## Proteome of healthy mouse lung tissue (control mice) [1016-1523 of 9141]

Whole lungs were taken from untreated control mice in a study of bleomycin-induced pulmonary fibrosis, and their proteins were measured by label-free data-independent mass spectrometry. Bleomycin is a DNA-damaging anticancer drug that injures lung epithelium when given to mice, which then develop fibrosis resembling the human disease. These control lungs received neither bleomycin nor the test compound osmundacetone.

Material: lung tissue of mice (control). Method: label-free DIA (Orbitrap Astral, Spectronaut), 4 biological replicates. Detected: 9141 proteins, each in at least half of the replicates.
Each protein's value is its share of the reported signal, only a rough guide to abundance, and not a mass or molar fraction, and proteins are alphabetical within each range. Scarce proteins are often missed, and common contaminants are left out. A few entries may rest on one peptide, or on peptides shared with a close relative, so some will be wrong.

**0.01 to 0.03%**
• Abcf1 ATP-binding cassette sub-family F member 1
• Abhd12 Lysophosphatidylserine lipase ABHD12
• Abi1 Abl interactor 1
• Acaca Acetyl-CoA carboxylase 1
• Acad10 Acyl-CoA dehydrogenase family member 10
• Acad9 Complex I assembly factor ACAD9, mitochondrial
• Acadsb Short/branched chain specific acyl-CoA dehydrogenase, mitochondrial
• Acadvl Very long-chain specific acyl-CoA dehydrogenase, mitochondrial
• Acat2 Acetyl-CoA acetyltransferase, cytosolic
• Acin1 Apoptotic chromatin condensation inducer in the nucleus
• Aco1 Cytoplasmic aconitate hydratase
• Acot13 Acyl-coenzyme A thioesterase 13
• Acot2 Acyl-coenzyme A thioesterase 2, mitochondrial
• Acot9 Acyl-coenzyme A thioesterase 9, mitochondrial
• Actr1b Beta-centractin
• Acyp1 Acylphosphatase-1
• Adam10 Disintegrin and metalloproteinase domain-containing protein 10
• Adh7 All-trans-retinol dehydrogenase [NAD(+)] ADH7
• Adsl Adenylosuccinate lyase
• Adss2 Adenylosuccinate synthetase isozyme 2
• Afm Afamin
• Aimp2 Aminoacyl tRNA synthase complex-interacting multifunctional protein 2
• Alad Delta-aminolevulinic acid dehydratase
• Aldh1l1 Cytosolic 10-formyltetrahydrofolate dehydrogenase
• Aldh3b1 Aldehyde dehydrogenase family 3 member B1
• Aldh4a1 Delta-1-pyrroline-5-carboxylate dehydrogenase, mitochondrial
• Aldh9a1 4-trimethylaminobutyraldehyde dehydrogenase
• Alyref THO complex subunit 4
• Anpep Aminopeptidase N
• Aoc2 Amine oxidase [copper-containing] 2
• Aoc3 Amine oxidase [copper-containing] 3
• Ap1m1 AP-1 complex subunit mu-1
• Ap2s1 AP-2 complex subunit sigma
• Ap3b1 AP-3 complex subunit beta-1
• Apeh Acylamino-acid-releasing enzyme
• Apex1 DNA repair nuclease/redox regulator APEX1
• Apoo MICOS complex subunit Mic26
• Appl1 DCC-interacting protein 13-alpha
• Arf5 ADP-ribosylation factor 5
• Arhgef2 Rho guanine nucleotide exchange factor 2
• Arhgef6 Rho guanine nucleotide exchange factor 6
• Arhgef7 Rho guanine nucleotide exchange factor 7
• Arl1 ADP-ribosylation factor-like protein 1
• Arl3 ADP-ribosylation factor-like protein 3
• Arl6ip5 PRA1 family protein 3
• Armc10 Armadillo repeat-containing protein 10
• Arpc5l Actin-related protein 2/3 complex subunit 5-like protein
• Asl Argininosuccinate lyase
• Asph Aspartyl/asparaginyl beta-hydroxylase
• Aspn Asporin
• Ass1 Argininosuccinate synthase
• Atg3 Ubiquitin-like-conjugating enzyme ATG3
• Atl3 Atlastin-3
• Atp5mg ATP synthase F(0) complex subunit g, mitochondrial
• Atp5mj ATP synthase F(0) complex subunit j, mitochondrial
• Atp5mk ATP synthase F(0) complex subunit k, mitochondrial
• Atp5pb ATP synthase peripheral stalk subunit b, mitochondrial
• Atp6v0d1 V-type proton ATPase subunit d 1
• Atp6v1b2 V-type proton ATPase subunit B, brain isoform
• Atp6v1e1 V-type proton ATPase subunit E 1
• Atp6v1f V-type proton ATPase subunit F
• Atp6v1h V-type proton ATPase subunit H
• Atp8a1 Phospholipid-transporting ATPase IA
• Atxn10 Ataxin-10
• Auh Methylglutaconyl-CoA hydratase, mitochondrial
• Bag3 BAG family molecular chaperone regulator 3
• Bcap31 B-cell receptor-associated protein 31
• Bphl Serine hydrolase BPHL
• Bsg Basigin
• Bub3 Mitotic checkpoint protein BUB3
• C1qbp Complement component 1 Q subcomponent-binding protein, mitochondrial
• Ca3 Carbonic anhydrase 3
• Camk2b Calcium/calmodulin-dependent protein kinase type II subunit beta
• Capn1 Calpain-1 catalytic subunit
• Carmil1 F-actin-uncapping protein LRRC16A
• Casp6 Caspase-6
• Casq2 Calsequestrin-2
• Cast Calpastatin
• Cav2 Caveolin-2
• Cavin3 Caveolae-associated protein 3
• Cbx3 Chromobox protein homolog 3
• Cct7 T-complex protein 1 subunit eta
• Cd38 ADP-ribosyl cyclase/cyclic ADP-ribose hydrolase 1
• Cd81 CD81 antigen
• Cd9 CD9 antigen
• Cdc37 Hsp90 co-chaperone Cdc37
• Cdc42ep1 Cdc42 effector protein 1
• Cemip2 Cell surface hyaluronidase
• Cenpv Centromere protein V
• Cept1 Choline/ethanolaminephosphotransferase 1
• Cers2 Ceramide synthase 2
• Ces2c Acylcarnitine hydrolase
• Cfl2 Cofilin-2
• Cgnl1 Cingulin-like protein 1
• Chi3l1 Chitinase-3-like protein 1
• Ckap5 Cytoskeleton-associated protein 5
• Cldn18 Claudin-18
• Clu Clusterin
• Cmpk2 UMP-CMP kinase 2, mitochondrial
• Cmtm6 CKLF-like MARVEL transmembrane domain-containing protein 6
• Cnn3 Calponin-3
• Cnot1 CCR4-NOT transcription complex subunit 1
• Col4a2 Collagen alpha-2(IV) chain
• Comt Catechol O-methyltransferase
• Copb1 Coatomer subunit beta
• Copg1 Coatomer subunit gamma-1
• Cops5 COP9 signalosome complex subunit 5
• Cpne3 Copine-3
• Cpt1a Carnitine O-palmitoyltransferase 1, liver isoform
• Cr1l Complement component receptor 1-like protein
• Crat Carnitine O-acetyltransferase
• Creg1 Protein CREG1
• Crip1 Cysteine-rich protein 1
• Crkl Crk-like protein
• Cryl1 Lambda-crystallin homolog
• Cse1l Exportin-2
• Ctsb Cathepsin B
• Ctsh Pro-cathepsin H
• Ctss Cathepsin S
• Cul3 Cullin-3
• Cygb Cytoglobin
• Cyp20a1 Cytochrome P450 20A1
• Cyp2s1 Cytochrome P450 2S1
• Cyth1 Cytohesin-1
• Dad1 Dolichyl-diphosphooligosaccharide--protein glycosyltransferase subunit DAD1
• Dag1 Dystroglycan 1
• Dbt Lipoamide acyltransferase component of branched-chain alpha-keto acid dehydrogenase complex, mitochondrial
• Ddb1 DNA damage-binding protein 1
• Ddx19a ATP-dependent RNA helicase DDX19A
• Dek Protein DEK
• Dhdh Trans-1,2-dihydrobenzene-1,2-diol dehydrogenase
• Dhrs7 Dehydrogenase/reductase SDR family member 7
• Dhx15 ATP-dependent RNA helicase DHX15
• Diaph1 Protein diaphanous homolog 1
• Dkc1 H/ACA ribonucleoprotein complex subunit DKC1
• Dmd Dystrophin
• Dnaja1 DnaJ homolog subfamily A member 1
• Dnajb4 DnaJ homolog subfamily B member 4
• Dock9 Dedicator of cytokinesis protein 9
• Dpm1 Dolichol-phosphate mannosyltransferase subunit 1
• Dync1li2 Cytoplasmic dynein 1 light intermediate chain 2
• Dynll1 Dynein light chain 1, cytoplasmic
• Dynll2 Dynein light chain 2, cytoplasmic
• Eci2 Enoyl-CoA delta isomerase 2
• Eef1b Elongation factor 1-beta
• Efemp1 EGF-containing fibulin-like extracellular matrix protein 1
• Efhd2 EF-hand domain-containing protein D2
• Efr3a Protein EFR3 homolog A
• Egfr Epidermal growth factor receptor
• Eif1 Eukaryotic translation initiation factor 1
• Eif2s1 Eukaryotic translation initiation factor 2 subunit 1
• Eif2s3y Eukaryotic translation initiation factor 2 subunit 3, Y-linked
• Eif3a Eukaryotic translation initiation factor 3 subunit A
• Eif3b Eukaryotic translation initiation factor 3 subunit B
• Eif3d Eukaryotic translation initiation factor 3 subunit D
• Eif3e Eukaryotic translation initiation factor 3 subunit E
• Eif3f Eukaryotic translation initiation factor 3 subunit F
• Eif3i Eukaryotic translation initiation factor 3 subunit I
• Eif3j1 Eukaryotic translation initiation factor 3 subunit J-A
• Eif4a3 Eukaryotic initiation factor 4A-III
• Eif4g2 Eukaryotic translation initiation factor 4 gamma 2
• Eif4h Eukaryotic translation initiation factor 4H
• Elavl1 ELAV-like protein 1
• Eloc Elongin-C
• Elovl1 Very long chain fatty acid elongase 1
• Eml1 Echinoderm microtubule-associated protein-like 1
• Eml2 Echinoderm microtubule-associated protein-like 2
• Epb42 Protein 4.2
• Epn2 Epsin-2
• Eppk1 Epiplakin
• Eprs1 Bifunctional glutamate/proline--tRNA ligase
• Eps15l1 Epidermal growth factor receptor substrate 15-like 1
• Erap1 Endoplasmic reticulum aminopeptidase 1
• Erlin2 Erlin-2
• Erp44 Endoplasmic reticulum resident protein 44
• Etf1 Eukaryotic peptide chain release factor subunit 1
• Exoc4 Exocyst complex component 4
• F13a1 Coagulation factor XIII A chain
• Fabp1 Fatty acid-binding protein, liver
• Fabp4 Fatty acid-binding protein, adipocyte
• Fam162a Protein FAM162A
• Farsb Phenylalanine--tRNA ligase beta subunit
• Fbln1 Fibulin-1
• Fgf1 Fibroblast growth factor 1
• Fkbp2 Peptidyl-prolyl cis-trans isomerase FKBP2
• Fkbp4 Peptidyl-prolyl cis-trans isomerase FKBP4
• Flii Protein flightless-1 homolog
• Flot1 Flotillin-1
• Flot2 Flotillin-2
• Fn1 Fibronectin
• Fth1 Ferritin heavy chain
• Fubp1 Far upstream element-binding protein 1
• Gars1 Glycine--tRNA ligase
• Gbp2 Guanylate-binding protein 2
• Glg1 Golgi apparatus protein 1
• Glrx Glutaredoxin-1
• Glrx3 Glutaredoxin-3
• Glul Glutamine synthetase
• Gna13 Guanine nucleotide-binding protein subunit alpha-13
• Gnao1 Guanine nucleotide-binding protein G(o) subunit alpha
• Got1 Aspartate aminotransferase, cytoplasmic
• Gpd1 Glycerol-3-phosphate dehydrogenase [NAD(+)], cytoplasmic
• Gpd1l Glycerol-3-phosphate dehydrogenase 1-like protein
• Gpd2 Glycerol-3-phosphate dehydrogenase, mitochondrial
• Grhpr Glyoxylate reductase/hydroxypyruvate reductase
• Grk2 Beta-adrenergic receptor kinase 1
• Grpel1 GrpE protein homolog 1, mitochondrial
• Gss Glutathione synthetase
• Gstt2 Glutathione S-transferase theta-2
• Gstt3 Glutathione S-transferase theta-3
• H2-Ab1 H-2 class II histocompatibility antigen, A beta chain
• Hacd3 Very-long-chain (3R)-3-hydroxyacyl-CoA dehydratase 3
• Hagh Hydroxyacylglutathione hydrolase, mitochondrial
• Hars1 Histidine--tRNA ligase, cytoplasmic
• Hdac1 Histone deacetylase 1
• Hdhd2 Haloacid dehalogenase-like hydrolase domain-containing protein 2
• Hm13 Signal peptide peptidase
• Hnrnpa1 Heterogeneous nuclear ribonucleoprotein A1
• Hnrnph2 Heterogeneous nuclear ribonucleoprotein H2
• Hprt1 Hypoxanthine-guanine phosphoribosyltransferase
• Hspa4 Heat shock 70 kDa protein 4
• Hspa4l Heat shock 70 kDa protein 4L
• Iah1 Isoamyl acetate-hydrolyzing esterase 1 homolog
• Iars1 Isoleucine--tRNA ligase, cytoplasmic
• Idh3g Isocitrate dehydrogenase [NAD] subunit gamma 1, mitochondrial
• Idi1 Isopentenyl-diphosphate Delta-isomerase 1
• Ighm Immunoglobulin heavy constant mu
• Ilf3 Interleukin enhancer-binding factor 3
• Immt MICOS complex subunit Mic60
• Inhca Inhibitor of carbonic anhydrase
• Ipo7 Importin-7
• Itih2 Inter-alpha-trypsin inhibitor heavy chain H2
• Itpa Inosine triphosphate pyrophosphatase
• Kank3 KN motif and ankyrin repeat domain-containing protein 3
• Lama5 Laminin subunit alpha-5
• Lamp1 Lysosome-associated membrane glycoprotein 1
• Lamtor3 Ragulator complex protein LAMTOR3
• Larp1 La-related protein 1
• Lasp1 LIM and SH3 domain protein 1
• Letm1 Mitochondrial proton/calcium exchanger protein
• Lims2 LIM and senescent cell antigen-like-containing domain protein 2
• Lin7c Protein lin-7 homolog C
• Lmnb2 Lamin-B2
• Lonp1 Lon protease homolog, mitochondrial
• Lrp1 Prolow-density lipoprotein receptor-related protein 1
• Lrpprc Leucine-rich PPR motif-containing protein, mitochondrial
• Lsm3 U6 snRNA-associated Sm-like protein LSm3
• Lsp1 Lymphocyte-specific protein 1
• Ltbp4 Latent-transforming growth factor beta-binding protein 4
• Ltf Lactotransferrin
• Ly6e Lymphocyte antigen 6E
• Lypla1 Acyl-protein thioesterase 1
• Macroh2a2 Core histone macro-H2A.2
• Magoh Protein mago nashi homolog
• Manf Mesencephalic astrocyte-derived neurotrophic factor
• Map1s Microtubule-associated protein 1S
• Mapk15 Mitogen-activated protein kinase 15
• Mapre1 Microtubule-associated protein RP/EB family member 1
• Mapt Microtubule-associated protein tau
• Mat2a S-adenosylmethionine synthase isoform type-2
• Matr3 Matrin-3
• Mbnl1 Muscleblind-like protein 1
• Mccc1 Methylcrotonoyl-CoA carboxylase subunit alpha, mitochondrial
• Mccc2 Methylcrotonoyl-CoA carboxylase beta chain, mitochondrial
• Me1 NADP-dependent malic enzyme
• Mfap2 Microfibrillar-associated protein 2
• Mfge8 Lactadherin
• Mmut Methylmalonyl-CoA mutase, mitochondrial
• Moxd2 DBH-like monooxygenase protein 2
• Mpc2 Mitochondrial pyruvate carrier 2
• Mpdu1 Mannose-P-dolichol utilization defect 1 protein
• Mpo Myeloperoxidase
• Mprip Myosin phosphatase Rho-interacting protein
• Mtpn Myotrophin
• Mtrex Exosome RNA helicase MTR4
• Myadm Myeloid-associated differentiation marker
• Mybbp1a Myb-binding protein 1A
• Myct1 Myc target protein 1
• Myef2 Myelin expression factor 2
• Naca Nascent polypeptide-associated complex subunit alpha, muscle-specific form
• Nagk N-acetyl-D-glucosamine kinase
• Nans N-acetylneuraminate-9-phosphate synthase
• Napg Gamma-soluble NSF attachment protein
• Nceh1 Neutral cholesterol ester hydrolase 1
• Nckap1 Nck-associated protein 1
• Ndrg2 Protein NDRG2
• Ndufa5 NADH dehydrogenase [ubiquinone] 1 alpha subcomplex subunit 5
• Ndufa8 NADH dehydrogenase [ubiquinone] 1 alpha subcomplex subunit 8
• Ndufa9 NADH dehydrogenase [ubiquinone] 1 alpha subcomplex subunit 9, mitochondrial
• Ndufab1 Acyl carrier protein, mitochondrial
• Ndufb10 NADH dehydrogenase [ubiquinone] 1 beta subcomplex subunit 10
• Ndufb11 NADH dehydrogenase [ubiquinone] 1 beta subcomplex subunit 11, mitochondrial
• Ndufb4 NADH dehydrogenase [ubiquinone] 1 beta subcomplex subunit 4
• Ndufb6 NADH dehydrogenase [ubiquinone] 1 beta subcomplex subunit 6
• Ndufb9 NADH dehydrogenase [ubiquinone] 1 beta subcomplex subunit 9
• Ndufs5 NADH dehydrogenase [ubiquinone] iron-sulfur protein 5
• Ndufs8 NADH dehydrogenase [ubiquinone] iron-sulfur protein 8, mitochondrial
• Ndufv1 NADH dehydrogenase [ubiquinone] flavoprotein 1, mitochondrial
• Nebl LIM zinc-binding domain-containing Nebulette
• Nedd4 E3 ubiquitin-protein ligase NEDD4
• Nedd8 Ubiquitin-like protein NEDD8
• Nes Nestin
• Nox4 NADPH oxidase 4
• Npm1 Nucleophosmin
• Nrp1 Neuropilin-1
• Nsf Vesicle-fusing ATPase
• Nsfl1c NSFL1 cofactor p47
• Nt5c 5'(3')-deoxyribonucleotidase, cytosolic type
• Nucb2 Nucleobindin-2
• Nudc Nuclear migration protein nudC
• Nup85 Nuclear pore complex protein Nup85
• Nutf2 Nuclear transport factor 2
• Osmr Oncostatin-M-specific receptor subunit beta
• Otub1 Ubiquitin thioesterase OTUB1
• Oxct1 Succinyl-CoA:3-ketoacid coenzyme A transferase 1, mitochondrial
• Pak2 Serine/threonine-protein kinase PAK 2
• Pald1 Paladin
• Palld Palladin
• Parvb Beta-parvin
• Pcbd2 Pterin-4-alpha-carbinolamine dehydratase 2
• Pck2 Phosphoenolpyruvate carboxykinase [GTP], mitochondrial
• Pcmt1 Protein-L-isoaspartate(D-aspartate) O-methyltransferase
• Pdcd5 Programmed cell death protein 5
• Pdlim7 PDZ and LIM domain protein 7
• Pef1 Peflin
• Pepd Xaa-Pro dipeptidase
• Pfkl ATP-dependent 6-phosphofructokinase, liver type
• Pgm2 Phosphopentomutase
• Pgm5 Phosphoglucomutase-like protein 5
• Pgp Glycerol-3-phosphate phosphatase
• Pir Pirin
• Pitpna Phosphatidylinositol transfer protein alpha isoform
• Piwil2 Piwi-like protein 2
• Plcb3 1-phosphatidylinositol 4,5-bisphosphate phosphodiesterase beta-3
• Plg Plasminogen
• Pllp Plasmolipin
• Pmm2 Phosphomannomutase 2
• Pnn Pinin
• Postn Periostin
• Ppic Peptidyl-prolyl cis-trans isomerase C
• Ppm1f Protein phosphatase 1F
• Ppm1g Protein phosphatase 1G
• Ppp1r12a Protein phosphatase 1 regulatory subunit 12A
• Ppp1r14a Protein phosphatase 1 regulatory subunit 14A
• Ppp1r2 Protein phosphatase inhibitor 2
• Ppp1r7 Protein phosphatase 1 regulatory subunit 7
• Ppp3ca Protein phosphatase 3 catalytic subunit alpha
• Prdx4 Peroxiredoxin-4
• Prkg1 cGMP-dependent protein kinase 1
• Prpsap2 Phosphoribosyl pyrophosphate synthase-associated protein 2
• Prxl2a Peroxiredoxin-like 2A
• Psap Prosaposin
• Psmb4 Proteasome subunit beta type-4
• Psmb6 Proteasome subunit beta type-6
• Psmb8 Proteasome subunit beta type-8
• Psmc1 26S proteasome regulatory subunit 4
• Psmd1 26S proteasome non-ATPase regulatory subunit 1
• Psmd11 26S proteasome non-ATPase regulatory subunit 11
• Psmd12 26S proteasome non-ATPase regulatory subunit 12
• Psmd14 26S proteasome non-ATPase regulatory subunit 14
• Psmd4 26S proteasome non-ATPase regulatory subunit 4
• Psmd6 26S proteasome non-ATPase regulatory subunit 6
• Psmd7 26S proteasome non-ATPase regulatory subunit 7
• Psmd8 26S proteasome non-ATPase regulatory subunit 8
• Psmd9 26S proteasome non-ATPase regulatory subunit 9
• Ptbp2 Polypyrimidine tract-binding protein 2
• Ptgr1 Prostaglandin reductase 1
• Ptk7 Inactive tyrosine-protein kinase 7
• Ptpn6 Tyrosine-protein phosphatase non-receptor type 6
• Purb Transcriptional regulator protein Pur-beta
• Qars1 Glutamine--tRNA ligase
• Rab12 Ras-related protein Rab-12
• Rab22a Ras-related protein Rab-22A
• Rab27b Ras-related protein Rab-27B
• Rab43 Ras-related protein Rab-43
• Rab5b Ras-related protein Rab-5B
• Rab6a Ras-related protein Rab-6A
• Rab8b Ras-related protein Rab-8B
• Rabl3 Rab-like protein 3
• Rac2 Ras-related C3 botulinum toxin substrate 2
• Rad23b UV excision repair protein RAD23 homolog B
• Raly RNA-binding protein Raly
• Ranbp1 Ran-specific GTPase-activating protein
• Rbm3 RNA-binding protein 3
• Rbm39 RNA-binding protein 39
• Rbm8a RNA-binding protein 8A
• Rbp4 Retinol-binding protein 4
• Rbpms RNA-binding protein with multiple splicing
• Rcc2 Protein RCC2
• Rcn2 Reticulocalbin-2
• Ric8a Chaperone Ric-8A
• Rigi Antiviral innate immune response receptor RIG-I
• Rock2 Rho-associated protein kinase 2
• Rpl10 Large ribosomal subunit protein uL16
• Rpl11 Large ribosomal subunit protein uL5
• Rpl19 Large ribosomal subunit protein eL19
• Rpl21 Large ribosomal subunit protein eL21
• Rpl28 Large ribosomal subunit protein eL28
• Rpl3 Large ribosomal subunit protein uL3
• Rpl32 Large ribosomal subunit protein eL32
• Rpl35a Large ribosomal subunit protein eL33
• Rpl36 Large ribosomal subunit protein eL36
• Rpl39 Large ribosomal subunit protein eL39
• Rpl9 Large ribosomal subunit protein uL6
• Rprd1b Regulation of nuclear pre-mRNA domain-containing protein 1B
• Rps26 Small ribosomal subunit protein eS26
• Rps27l Small ribosomal subunit protein eS27-like
• Rtcb RNA-splicing ligase RtcB homolog
• S100a13 Protein S100-A13
• S100a16 Protein S100-A16
• S100a4 Protein S100-A4
• S100a8 Protein S100-A8
• S1pr1 Sphingosine 1-phosphate receptor 1
• Sacm1l Phosphatidylinositol-3-phosphatase SAC1
• Sar1a Small COPII coat GTPase SAR1A
• Sbds Ribosome maturation protein SBDS
• Scarb2 Lysosome membrane protein 2
• Scrib Protein scribble homolog
• Sdhc Succinate dehydrogenase cytochrome b560 subunit, mitochondrial
• Sec14l4 SEC14-like protein 4
• Sec23b Protein transport protein Sec23B
• Sec61a1 Protein transport protein Sec61 subunit alpha isoform 1
• Sephs1 Selenide, water dikinase 1
• Septin8 Septin-8
• Serpinf2 Alpha-2-antiplasmin
• Serping1 Plasma protease C1 inhibitor
• Sf1 Splicing factor 1
• Sf3a3 Splicing factor 3A subunit 3
• Sf3b1 Splicing factor 3B subunit 1
• Sf3b3 Splicing factor 3B subunit 3
• Sfn 14-3-3 protein sigma
• Sfr1 Swi5-dependent recombination DNA repair protein 1 homolog
• Shank3 SH3 and multiple ankyrin repeat domains protein 3
• Slc12a2 Solute carrier family 12 member 2
• Slc25a1 Tricarboxylate transport protein, mitochondrial
• Slc25a12 Electrogenic aspartate/glutamate antiporter SLC25A12, mitochondrial
• Slco2a1 Solute carrier organic anion transporter family member 2A1
• Slk STE20-like serine/threonine-protein kinase
• Snap23 Synaptosomal-associated protein 23
• Snrnp200 U5 small nuclear ribonucleoprotein 200 kDa helicase
• Snrpa U1 small nuclear ribonucleoprotein A
• Snrpa1 U2 small nuclear ribonucleoprotein A'
• Snrpe Small nuclear ribonucleoprotein E
• Snrpg Small nuclear ribonucleoprotein G
• Sntb1 Beta-1-syntrophin
• Snu13 NHP2-like protein 1
• Snx1 Sorting nexin-1
• Snx12 Sorting nexin-12
• Snx9 Sorting nexin-9
• Sparc SPARC
• Sparcl1 SPARC-like protein 1
• Spon1 Spondin-1
• Srm Spermidine synthase
• Srsf2 Serine/arginine-rich splicing factor 2
• Srsf4 Serine/arginine-rich splicing factor 4
• Ssr4 Translocon-associated protein subunit delta
• Stat1 Signal transducer and activator of transcription 1
• Stim1 Stromal interaction molecule 1
• Stmn1 Stathmin
• Strap Serine-threonine kinase receptor-associated protein
• Stt3a Dolichyl-diphosphooligosaccharide--protein glycosyltransferase subunit STT3A
• Stx7 Syntaxin-7
• Stxbp1 Syntaxin-binding protein 1
• Surf4 Surfeit locus protein 4
• Svil Supervillin
• Synm Synemin
• Sypl1 Synaptophysin-like protein 1
• Tapbp Tapasin
• Tbck TBC domain-containing protein kinase-like protein
• Tcp1 T-complex protein 1 subunit alpha
• Tecr Very-long-chain enoyl-CoA reductase
• Thbs1 Thrombospondin-1
• Timm13 Mitochondrial import inner membrane translocase subunit Tim13
• Timm44 Mitochondrial import inner membrane translocase subunit TIM44
• Tm9sf2 Transmembrane 9 superfamily member 2
• Tm9sf3 Transmembrane 9 superfamily member 3
• Tmed5 Transmembrane emp24 domain-containing protein 5
• Tmem14c Transmembrane protein 14C
• Tmx1 Thioredoxin-related transmembrane protein 1
• Tnnc1 Troponin C, slow skeletal and cardiac muscles
• Tnpo1 Transportin-1
• Tns3 Tensin-3
• Tomm70 Mitochondrial import receptor subunit TOM70
• Tpd52 Tumor protein D52
• Tpp2 Tripeptidyl-peptidase 2
• Trappc3 Trafficking protein particle complex subunit 3
• Tsn Translin
• Tubb4a Tubulin beta-4A chain
• Txndc12 Thioredoxin domain-containing protein 12
• Txnrd1 Thioredoxin reductase 1, cytoplasmic
• U2af1l4 Splicing factor U2AF 26 kDa subunit
• Uap1l1 UDP-N-acetylhexosamine pyrophosphorylase-like protein 1
• Ube2i SUMO-conjugating enzyme UBC9
• Ube2k Ubiquitin-conjugating enzyme E2 K
• Ube2m NEDD8-conjugating enzyme Ubc12
• Ubr4 E3 ubiquitin-protein ligase UBR4
• Ufd1 Ubiquitin recognition factor in ER-associated degradation protein 1
• Ufm1 Ubiquitin-fold modifier 1
• Ugt1a7 UDP-glucuronosyltransferase 1A7
• Uqcrb Cytochrome b-c1 complex subunit 7
• Uqcrq Cytochrome b-c1 complex subunit 8
• Uso1 General vesicular transport factor p115
• Usp14 Ubiquitin carboxyl-terminal hydrolase 14
• Vamp3 Vesicle-associated membrane protein 3
• Vapa Vesicle-associated membrane protein-associated protein A
• Vps4b Vacuolar protein sorting-associated protein 4B
• Xpo1 Exportin-1
• Yars1 Tyrosine--tRNA ligase, cytoplasmic